## Bifunctional purine biosynthesis protein ATIC (Atic) in Rattus norvegicus [O35567]

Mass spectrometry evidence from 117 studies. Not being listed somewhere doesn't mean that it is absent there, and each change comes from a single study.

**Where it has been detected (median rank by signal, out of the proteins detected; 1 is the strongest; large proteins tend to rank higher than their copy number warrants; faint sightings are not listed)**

* RCS cells [rank 56 of 3400 (1 study)]
* thymus [rank 100 of 3800 (1 study)]
* heart primordium [rank 150 of 7200 (1 study)]
* primitive heart tube [rank 180 of 7100 (1 study)]
* spermatocytes [rank 150 of 4300 (1 study)]
* cardiac fibroblasts [rank 120 of 2800 (1 study)]
* Sertoli cells [rank 180 of 4400 (1 study)]
* spermatids [rank 170 of 4200 (1 study)]
* oligodendrocyte precursor cells [rank 170 of 3400 (1 study)]
* NR8383 macrophages [rank 110 of 1300 (1 study)]
* INS-1 cells [rank 220 of 5000 (1 study)]
* PC12 cells [rank 180 of 3600 (3 studies, 79 to 400)]
* NR8383 cells [rank 200 of 3700 (2 studies, 120 to 270)]
* cardiomyocyte-neuron co-culture [rank 160 of 2500 (1 study)]
* neurointermediate lobe of pituitary [rank 300 of 7400 (2 studies, 260 to 330)]
* right atrium [rank 270 of 5700 (1 study)]
* astrocytes [rank 170 of 2200 (2 studies)]
* left atrium [rank 280 of 5600 (1 study)]
* left ventricle [rank 280 of 5400 (1 study)]
* cultured neuronal cells [rank 320 of 6300 (1 study)]
* cardiomyocytes [rank 250 of 3500 (4 studies, 140 to 840)]
* C6 cells [rank 140 of 1100 (2 studies, 120 to 170)]
* ovary [rank 240 of 2400 (1 study)]
* spleen [rank 260 of 2600 (1 study)]
* heart ventricle [rank 250 of 2100 (1 study)]
* submandibular gland [rank 360 of 4700 (1 study)]
* right ventricle [rank 320 of 3200 (2 studies, 270 to 360)]
* medial prefrontal cortex [rank 400 of 4500 (1 study)]
* INS-1E cells [rank 480 of 6300 (2 studies, 270 to 680)]
* heart left ventricle [rank 370 of 3300 (5 studies, 250 to 410)]
* lateral septum [rank 440 of 3800 (1 study)]
* testis [rank 400 of 3000 (4 studies, 320 to 450)]
* cochlea [rank 340 of 2000 (1 study)]
* ependymal cells [rank 260 of 1100 (1 study)]
* nucleus accumbens [rank 590 of 5900 (2 studies, 450 to 720)]
* INS-1 832/13 cells [rank 450 of 3200 (1 study)]
* cerebellar white matter [rank 560 of 4900 (1 study)]
* trigeminal ganglion [rank 570 of 4800 (1 study)]
* frontal cortex [rank 640 of 5800 (2 studies, 400 to 880)]
* heart [rank 380 of 2100 (14 studies, middle half 320 to 450)]
* colon [rank 360 of 1800 (1 study)]
* lung [rank 630 of 5100 (3 studies, 540 to 640)]
* cortical neurons [rank 520 of 3300 (2 studies, 360 to 680)]
* cerebellum molecular layer [rank 680 of 5100 (1 study)]
* hippocampus [rank 620 of 4200 (10 studies, middle half 500 to 670)]
* visual cortex [rank 430 of 1900 (1 study)]
* spinal cord [rank 740 of 5500 (4 studies, 480 to 1100)]
* kidney [rank 640 of 4000 (6 studies, 400 to 840)]
* muscle [rank 390 of 1400 (1 study)]
* medial amygdala [rank 700 of 4500 (1 study)]
* brain [rank 610 of 3200 (9 studies, middle half 500 to 720)]
* skeletal muscle [rank 540 of 2600 (2 studies, 440 to 650)]
* plantaris muscle [rank 370 of 1100 (1 study)]
* neocortex [rank 650 of 3300 (1 study)]
* R28 cells [rank 740 of 4200 (1 study)]
* bone marrow mesenchymal stromal cells [rank 990 of 7300 (1 study)]
* tibialis anterior muscle [rank 300 of 640 (1 study)]
* liver [rank 710 of 3000 (14 studies, middle half 500 to 740)]
* cerebrospinal fluid [rank 400 of 990 (1 study)]
* prostate [rank 840 of 3900 (1 study)]
* bronchoalveolar lavage fluid [rank 300 of 470 (1 study)]
* spinal dorsal horn [rank 600 of 1700 (1 study)]
* cerebral cortex [rank 920 of 3900 (1 study)]
* urine [rank 690 of 1900 (1 study)]
* primary hepatocytes [rank 770 of 2200 (1 study)]
* atrial cardiomyocytes [rank 1200 of 4400 (1 study)]
* glomerulus [rank 1500 of 6200 (1 study)]
* kidney tubules [rank 1700 of 5900 (1 study)]
* blood [rank 840 of 1400 (1 study)]
* biotube graft [rank 960 of 1600 (1 study)]

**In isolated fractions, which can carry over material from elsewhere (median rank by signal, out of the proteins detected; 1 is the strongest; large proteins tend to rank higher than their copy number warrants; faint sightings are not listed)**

* prefrontal cortex, synaptosol [rank 57 of 850 (1 study)]
* prefrontal cortex, cytosol [rank 68 of 1200 (2 studies)]
* prefrontal cortex, non-synaptic mitochondria [rank 77 of 960 (1 study)]
* NR8383 cells, culture medium [rank 100 of 780 (1 study)]
* INS-1E cells, cytoplasm [rank 340 of 6800 (1 study)]
* PC12 cells, culture medium [rank 170 of 1600 (2 studies, 130 to 200)]
* cultured neuronal cells, culture medium [rank 260 of 2900 (1 study)]
* NR8383 macrophages, culture medium [rank 130 of 540 (1 study)]
* C6 cells, culture medium [rank 160 of 630 (1 study)]
* juxtamedullary renal cortex, depleted of abundant proteins [rank 250 of 1500 (1 study)]
* outer renal cortex, depleted of abundant proteins [rank 260 of 1500 (1 study)]
* hippocampus, synaptoneurosomes [rank 420 of 3800 (1 study)]
* frontal cortex, synaptosomes [rank 590 of 6700 (1 study)]
* prefrontal cortex, synaptosomes [rank 370 of 1800 (1 study)]
* cultured neurons, membranes [rank 450 of 2300 (1 study)]
* striatum, membranes [rank 500 of 2400 (1 study)]
* L6 myoblasts, membranes [rank 1600 of 6200 (1 study)]

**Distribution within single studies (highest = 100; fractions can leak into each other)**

* fractions of INS-1E cells: cytoplasm 100, whole 34, nucleus 1, membranes 1

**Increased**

* 3 days of differentiation vs undifferentiated myoblasts [membrane-enriched fraction of rat L6 myoblast cell line differentiated into myotubes]: 1.3x (n=3)
* 7-day myotubes vs undifferentiated myoblasts [membrane-enriched fraction of rat L6 myoblast cell line differentiated into myotubes]: 2.2x (n=3)

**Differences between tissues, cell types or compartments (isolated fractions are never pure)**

* cytoplasm vs total lysate [Rattus norvegicus INS-1E cells]: 2.1x higher (n=3)
* membrane fraction vs total lysate [Rattus norvegicus INS-1E cells]: 65x lower (n=3)
* nucleus vs total lysate [Rattus norvegicus INS-1E cells]: 36x lower (n=3)
* skeletal muscle vs liver, both fresh frozen [Rattus norvegicus]: 1.6x higher (n=4)
* testis vs liver, both fresh frozen [Rattus norvegicus]: 2.2x higher (n=4)
* testis vs kidney [Rattus norvegicus]: 1.7x higher (n=4)
* testis vs liver [Rattus norvegicus]: 1.7x higher (n=3)